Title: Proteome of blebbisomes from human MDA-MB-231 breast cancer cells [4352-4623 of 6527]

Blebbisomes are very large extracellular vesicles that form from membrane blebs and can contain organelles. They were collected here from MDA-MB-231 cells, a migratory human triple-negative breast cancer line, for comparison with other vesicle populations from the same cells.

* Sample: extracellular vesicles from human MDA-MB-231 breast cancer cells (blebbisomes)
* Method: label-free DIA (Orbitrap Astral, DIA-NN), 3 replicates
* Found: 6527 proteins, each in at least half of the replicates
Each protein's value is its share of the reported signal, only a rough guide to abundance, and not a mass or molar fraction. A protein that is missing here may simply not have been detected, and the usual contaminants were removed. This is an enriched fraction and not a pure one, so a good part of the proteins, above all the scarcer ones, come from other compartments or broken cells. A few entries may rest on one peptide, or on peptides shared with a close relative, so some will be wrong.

Rank,Gene,Protein,Abundance (ppm)
4352,LDLRAD3,Low-density lipoprotein receptor class A domain-containing protein 3,13
4353,CLCN4,H(+)/Cl(-) exchange transporter 4,13
4354,STAMBP,STAM-binding protein,13
4355,SMARCA4,SWI/SNF-related matrix-associated actin-dependent regulator of chromatin subfamily A member 4,13
4356,LRRFIP2,Leucine-rich repeat flightless-interacting protein 2,13
4357,NUDT8,Mitochondrial coenzyme A diphosphatase NUDT8,13
4358,DCK,Deoxycytidine kinase,13
4359,MAP3K2,Mitogen-activated protein kinase kinase kinase 2,13
4360,TMEM268,Transmembrane protein 268,13
4361,ARHGEF40,Rho guanine nucleotide exchange factor 40,13
4362,CPSF3,Cleavage and polyadenylation specificity factor subunit 3,13
4363,RRM2B,Ribonucleoside-diphosphate reductase subunit M2 B,13
4364,BLOC1S3,Biogenesis of lysosome-related organelles complex 1 subunit 3,13
4365,F2R,Proteinase-activated receptor 1,13
4366,GTPBP6,Putative GTP-binding protein 6,13
4367,PCM1,Pericentriolar material 1 protein,13
4368,RRP9,U3 small nucleolar RNA-interacting protein 2,13
4369,MPDZ,Multiple PDZ domain protein,13
4370,RNF170,E3 ubiquitin-protein ligase RNF170,13
4371,CENPF,Centromere protein F,13
4372,CCDC93,Coiled-coil domain-containing protein 93,13
4373,COL5A1,Collagen alpha-1(V) chain,13
4374,EFHD1,EF-hand domain-containing protein D1,13
4375,AKT3,RAC-gamma serine/threonine-protein kinase,13
4376,SNX19,Sorting nexin-19,13
4377,USP25,Ubiquitin carboxyl-terminal hydrolase 25,13
4378,SIPA1,Signal-induced proliferation-associated protein 1,13
4379,NAA30,N-alpha-acetyltransferase 30,13
4380,PRPSAP1,Phosphoribosyl pyrophosphate synthase-associated protein 1,13
4381,SDC2,Syndecan-2,13
4382,GCNT2,"N-acetyllactosaminide beta-1,6-N-acetylglucosaminyl-transferase",13
4383,GTF2H4,General transcription factor IIH subunit 4,13
4384,PEDS1,Plasmanylethanolamine desaturase 1,13
4385,SEPTIN8,Septin-8,13
4386,SF3A1,Splicing factor 3A subunit 1,13
4387,RRP1B,Ribosomal RNA processing protein 1 homolog B,13
4388,STAT5B,Signal transducer and activator of transcription 5B,13
4389,HLA-DMA,"HLA class II histocompatibility antigen, DM alpha chain",13
4390,PLA2G15,Lysosomal phospholipase A and acyltransferase,13
4391,TRPM4,Transient receptor potential cation channel subfamily M member 4,13
4392,SMG6,Telomerase-binding protein EST1A,13
4393,SRSF5,Serine/arginine-rich splicing factor 5,13
4394,ATAD2,ATPase family AAA domain-containing protein 2,13
4395,NAGA,Alpha-N-acetylgalactosaminidase,13
4396,RAD21,Double-strand-break repair protein rad21 homolog,13
4397,UTP20,Small subunit processome component 20 homolog,13
4398,TMEM67,Meckelin,13
4399,CLN5,Bis(monoacylglycero)phosphate synthase CLN5,13
4400,VRK1,Serine/threonine-protein kinase VRK1,13
4401,EFNB2,Ephrin-B2,13
4402,CNBP,CCHC-type zinc finger nucleic acid binding protein,13
4403,FTSJ3,pre-rRNA 2'-O-ribose RNA methyltransferase FTSJ3,13
4404,NAGPA,N-acetylglucosamine-1-phosphodiester alpha-N-acetylglucosaminidase,13
4405,HOOK3,Protein Hook homolog 3,13
4406,AHDC1,Transcription factor Gibbin,13
4407,MID1,E3 ubiquitin-protein ligase Midline-1,13
4408,LAS1L,Ribosomal biogenesis protein LAS1L,13
4409,WDFY3,WD repeat and FYVE domain-containing protein 3,13
4410,ZFYVE28,Lateral signaling target protein 2 homolog,13
4411,PES1,Pescadillo homolog,13
4412,SMARCA1,SWI/SNF-related matrix-associated actin-dependent regulator of chromatin subfamily A member 1,13
4413,COG1,Conserved oligomeric Golgi complex subunit 1,12
4414,ITPR1,"Inositol 1,4,5-trisphosphate-gated calcium channel ITPR1",12
4415,MEA1,Male-enhanced antigen 1,12
4416,SMG8,Nonsense-mediated mRNA decay factor SMG8,12
4417,ARL15,ADP-ribosylation factor-like protein 15,12
4418,NCAPG2,Condensin-2 complex subunit G2,12
4419,VAMP4,Vesicle-associated membrane protein 4,12
4420,MAPK13,Mitogen-activated protein kinase 13,12
4421,RCN3,Reticulocalbin-3,12
4422,METTL26,Methyltransferase-like 26,12
4423,RABEPK,Rab9 effector protein with kelch motifs,12
4424,RFK,Riboflavin kinase,12
4425,BCL10,B-cell lymphoma/leukemia 10,12
4426,OSBP2,Oxysterol-binding protein 2,12
4427,SMYD2,N-lysine methyltransferase SMYD2,12
4428,MMP1,Interstitial collagenase,12
4429,DCAF8,DDB1- and CUL4-associated factor 8,12
4430,AP4M1,AP-4 complex subunit mu-1,12
4431,MAP2K1,Dual specificity mitogen-activated protein kinase kinase 1,12
4432,LCMT1,Leucine carboxyl methyltransferase 1,12
4433,STAMBPL1,AMSH-like protease,12
4434,TMEM143,Transmembrane protein 143,12
4435,CLDN4,Claudin-4,12
4436,GALNT10,Polypeptide N-acetylgalactosaminyltransferase 10,12
4437,RAI14,Ankycorbin,12
4438,TRMT1,tRNA (guanine(26)-N(2))-dimethyltransferase,12
4439,ANKRD46,Ankyrin repeat domain-containing protein 46,12
4440,OGFOD3,2-oxoglutarate and iron-dependent oxygenase domain-containing protein 3,12
4441,SETD7,Histone-lysine N-methyltransferase SETD7,12
4442,ANO8,Anoctamin-8,12
4443,NOC3L,Nucleolar complex protein 3 homolog,12
4444,WDR3,WD repeat-containing protein 3,12
4445,IRAK1,Interleukin-1 receptor-associated kinase 1,12
4446,IAH1,Isoamyl acetate-hydrolyzing esterase 1 homolog,12
4447,ASB6,Ankyrin repeat and SOCS box protein 6,12
4448,TMEM120A,Transmembrane protein 120A,12
4449,LOXL4,Lysyl oxidase homolog 4,12
4450,SNX18,Sorting nexin-18,12
4451,COMMD7,COMM domain-containing protein 7,12
4452,ABHD17C,Alpha/beta hydrolase domain-containing protein 17C,12
4453,VLDLR,Very low-density lipoprotein receptor,12
4454,TGFBRAP1,Transforming growth factor-beta receptor-associated protein 1,12
4455,ADCY3,Adenylate cyclase type 3,12
4456,UBE2D1,Ubiquitin-conjugating enzyme E2 D1,12
4457,NUDCD3,NudC domain-containing protein 3,12
4458,DFFA,DNA fragmentation factor subunit alpha,12
4459,OCRL,Inositol polyphosphate 5-phosphatase OCRL,12
4460,ARHGAP10,Rho GTPase-activating protein 10,12
4461,MLYCD,"Malonyl-CoA decarboxylase, mitochondrial",12
4462,SNRPF,Small nuclear ribonucleoprotein F,12
4463,TMSB10,Thymosin beta-10,12
4464,PAPOLA,Poly(A) polymerase alpha,12
4465,CTH,Cystathionine gamma-lyase,12
4466,PIGG,"GPI ethanolamine phosphate transferase 2, catalytic subunit",12
4467,ATM,Serine-protein kinase ATM,12
4468,VPS37A,Vacuolar protein sorting-associated protein 37A,12
4469,QNG1,Queuosine 5'-phosphate N-glycosylase/hydrolase,12
4470,MEGF9,Multiple epidermal growth factor-like domains protein 9,12
4471,SRRM2,Serine/arginine repetitive matrix protein 2,12
4472,PLRG1,Pleiotropic regulator 1,12
4473,TWNK,Twinkle mtDNA helicase,12
4474,TRA2B,Transformer-2 protein homolog beta,12
4475,TACC2,Transforming acidic coiled-coil-containing protein 2,12
4476,KIF3B,Kinesin-like protein KIF3B,12
4477,SF1,Splicing factor 1,12
4478,SOD3,Extracellular superoxide dismutase [Cu-Zn],12
4479,SLC26A11,Sodium-independent sulfate anion transporter,12
4480,SRPK2,SRSF protein kinase 2,12
4481,FBXO22,F-box only protein 22,12
4482,PPIE,Peptidyl-prolyl cis-trans isomerase E,12
4483,SH2D4A,SH2 domain-containing protein 4A,12
4484,NAA20,N-alpha-acetyltransferase 20,12
4485,POMGNT1,"Protein O-linked-mannose beta-1,2-N-acetylglucosaminyltransferase 1",12
4486,PDCD1LG2,Programmed cell death 1 ligand 2,12
4487,SHKBP1,SH3KBP1-binding protein 1,12
4488,NRF1,Nuclear respiratory factor 1,12
4489,SETD9,SET domain-containing protein 9,12
4490,PYGM,"Glycogen phosphorylase, muscle form",12
4491,TSC22D2,TSC22 domain family protein 2,12
4492,POLE,DNA polymerase epsilon catalytic subunit A,12
4493,THEM4,Acyl-coenzyme A thioesterase THEM4,12
4494,RNF126,E3 ubiquitin-protein ligase RNF126,12
4495,SIGIRR,Single Ig IL-1-related receptor,12
4496,ATPSCKMT,ATP synthase subunit C lysine N-methyltransferase,12
4497,EFCAB14,EF-hand calcium-binding domain-containing protein 14,12
4498,IWS1,Protein IWS1 homolog,12
4499,INTS13,Integrator complex subunit 13,12
4500,AHCTF1,Protein ELYS,12
4501,ITGB3,Integrin beta-3,12
4502,HIP1R,Huntingtin-interacting protein 1-related protein,12
4503,TBC1D20,TBC1 domain family member 20,12
4504,TSPAN15,Tetraspanin-15,12
4505,TNC,Tenascin,12
4506,SLC38A10,Solute carrier family 38 member 10,12
4507,REEP4,Receptor expression-enhancing protein 4,12
4508,ANAPC10,Anaphase-promoting complex subunit 10,12
4509,ADAR,Double-stranded RNA-specific adenosine deaminase,12
4510,RPP30,Ribonuclease P protein subunit p30,12
4511,ARMH3,Armadillo-like helical domain-containing protein 3,12
4512,TOP3B,DNA topoisomerase 3-beta-1,12
4513,GPT2,Alanine aminotransferase 2,12
4514,NUP43,Nucleoporin Nup43,12
4515,USP34,Ubiquitin carboxyl-terminal hydrolase 34,12
4516,TMEM106A,Transmembrane protein 106A,12
4517,TSPO,Translocator protein,12
4518,RCC1,Regulator of chromosome condensation,12
4519,SLC66A1,Lysosomal amino acid transporter 1 homolog,12
4520,KCTD5,BTB/POZ domain-containing protein KCTD5,12
4521,AP5Z1,AP-5 complex subunit zeta-1,12
4522,STX2,Syntaxin-2,12
4523,LUZP1,Leucine zipper protein 1,12
4524,PIH1D1,PIH1 domain-containing protein 1,12
4525,ZNFX1,NFX1-type zinc finger-containing protein 1,12
4526,DIMT1,Dimethyladenosine transferase,12
4527,PEX10,Peroxisome biogenesis factor 10,12
4528,RRP1,Ribosomal RNA processing protein 1 homolog A,12
4529,WNT5B,Protein Wnt-5b,12
4530,CELF1,CUGBP Elav-like family member 1,12
4531,PGAP6,Post-GPI attachment to proteins factor 6,12
4532,TP53I11,Tumor protein p53-inducible protein 11,12
4533,ZWILCH,Protein zwilch homolog,12
4534,GULP1,PTB domain-containing engulfment adapter protein 1,12
4535,HERC1,Probable E3 ubiquitin-protein ligase HERC1,12
4536,TSEN34,tRNA-splicing endonuclease subunit Sen34,12
4537,CHMP4A,Charged multivesicular body protein 4a,12
4538,ENTR1,Endosome-associated-trafficking regulator 1,12
4539,TTC4,Tetratricopeptide repeat protein 4,12
4540,ULBP3,UL16-binding protein 3,12
4541,ZFYVE1,Zinc finger FYVE domain-containing protein 1,12
4542,IL15RA,Interleukin-15 receptor subunit alpha,12
4543,YTHDF1,YTH domain-containing family protein 1,12
4544,CHCHD6,MICOS complex subunit MIC25,12
4545,ATP6V1D,V-type proton ATPase subunit D,11
4546,CIAO2A,Cytosolic iron-sulfur assembly component 2A,11
4547,EXOSC9,Exosome complex component RRP45,11
4548,WDR5,WD repeat-containing protein 5,11
4549,UTP4,U3 small nucleolar RNA-associated protein 4 homolog,11
4550,SKIC8,Superkiller complex protein 8,11
4551,CA13,Carbonic anhydrase 13,11
4552,PRTFDC1,Phosphoribosyltransferase domain-containing protein 1,11
4553,CDK4,Cyclin-dependent kinase 4,11
4554,DCAF7,DDB1- and CUL4-associated factor 7,11
4555,RBMS2,"RNA-binding motif, single-stranded-interacting protein 2",11
4556,AFG1L,AFG1-like ATPase,11
4557,SDR39U1,Epimerase family protein SDR39U1,11
4558,ASAP2,"Arf-GAP with SH3 domain, ANK repeat and PH domain-containing protein 2",11
4559,ARHGEF11,Rho guanine nucleotide exchange factor 11,11
4560,XAB2,Pre-mRNA-splicing factor SYF1,11
4561,BMP2K,BMP-2-inducible protein kinase,11
4562,HEXIM1,Protein HEXIM1,11
4563,VCPIP1,Deubiquitinating protein VCPIP1,11
4564,ACSS2,"Acetyl-coenzyme A synthetase, cytoplasmic",11
4565,WDR62,WD repeat-containing protein 62,11
4566,FOXRED2,FAD-dependent oxidoreductase domain-containing protein 2,11
4567,MACO1,Macoilin,11
4568,MTMR3,"Phosphatidylinositol-3,5-bisphosphate 3-phosphatase MTMR3",11
4569,ARFGEF1,Brefeldin A-inhibited guanine nucleotide-exchange protein 1,11
4570,CTSH,Pro-cathepsin H,11
4571,NECAP1,Adaptin ear-binding coat-associated protein 1,11
4572,CALCOCO1,Calcium-binding and coiled-coil domain-containing protein 1,11
4573,ACBD6,Acyl-CoA-binding domain-containing protein 6,11
4574,SLC25A14,Brain mitochondrial carrier protein 1,11
4575,SIK3,Serine/threonine-protein kinase SIK3,11
4576,DECR2,"Peroxisomal 2,4-dienoyl-CoA reductase [(3E)-enoyl-CoA-producing]",11
4577,IP6K1,Inositol hexakisphosphate kinase 1,11
4578,KIFAP3,Kinesin-associated protein 3,11
4579,MKI67,Proliferation marker protein Ki-67,11
4580,FLRT2,Leucine-rich repeat transmembrane protein FLRT2,11
4581,PHKG2,"Phosphorylase b kinase gamma catalytic chain, liver/testis isoform",11
4582,ARL2BP,ADP-ribosylation factor-like protein 2-binding protein,11
4583,BTN3A1,Butyrophilin subfamily 3 member A1,11
4584,CPSF2,Cleavage and polyadenylation specificity factor subunit 2,11
4585,AP5S1,AP-5 complex subunit sigma-1,11
4586,RAB27B,Ras-related protein Rab-27B,11
4587,BUB1B,Mitotic checkpoint serine/threonine-protein kinase BUB1 beta,11
4588,FAM114A2,Protein FAM114A2,11
4589,DTX2,Probable E3 ubiquitin-protein ligase DTX2,11
4590,MTM1,Myotubularin,11
4591,CEBPZOS,Protein CEBPZOS,11
4592,FZD1,Frizzled-1,11
4593,D2HGDH,"D-2-hydroxyglutarate dehydrogenase, mitochondrial",11
4594,SYDE1,Rho GTPase-activating protein SYDE1,11
4595,LGR4,Leucine-rich repeat-containing G-protein coupled receptor 4,11
4596,FUT11,GDP-fucose protein O-fucosyltransferase 4,11
4597,OSGEP,tRNA N6-adenosine threonylcarbamoyltransferase,11
4598,RPA3,Replication protein A 14 kDa subunit,11
4599,FAM120B,Constitutive coactivator of peroxisome proliferator-activated receptor gamma,11
4600,C2CD5,C2 domain-containing protein 5,11
4601,GNPNAT1,Glucosamine 6-phosphate N-acetyltransferase,11
4602,NR2C2AP,Nuclear receptor 2C2-associated protein,11
4603,IGSF8,Immunoglobulin superfamily member 8,11
4604,ICAM4,Intercellular adhesion molecule 4,11
4605,MAP1LC3A,Microtubule-associated protein 1 light chain 3 alpha,11
4606,CC2D1B,Coiled-coil and C2 domain-containing protein 1B,11
4607,CTSF,Cathepsin F,11
4608,FRAS1,Extracellular matrix organizing protein FRAS1,11
4609,RNF31,E3 ubiquitin-protein ligase RNF31,11
4610,PDLIM4,PDZ and LIM domain protein 4,11
4611,MRPL30,Large ribosomal subunit protein uL30m,11
4612,CPSF1,Cleavage and polyadenylation specificity factor subunit 1,11
4613,RTF1,RNA polymerase-associated protein RTF1 homolog,11
4614,VTI1A,Vesicle transport through interaction with t-SNAREs homolog 1A,11
4615,ATRIP,ATR-interacting protein,11
4616,ASS1,Argininosuccinate synthase,11
4617,COMMD3,COMM domain-containing protein 3,11
4618,C12orf57,Protein C10,11
4619,NFATC2,"Nuclear factor of activated T-cells, cytoplasmic 2",11
4620,FBP1,"Fructose-1,6-bisphosphatase 1",11
4621,UFC1,Ubiquitin-fold modifier-conjugating enzyme 1,11
4622,NLGN2,Neuroligin-2,11
4623,NIP7,60S ribosome subunit biogenesis protein NIP7 homolog,11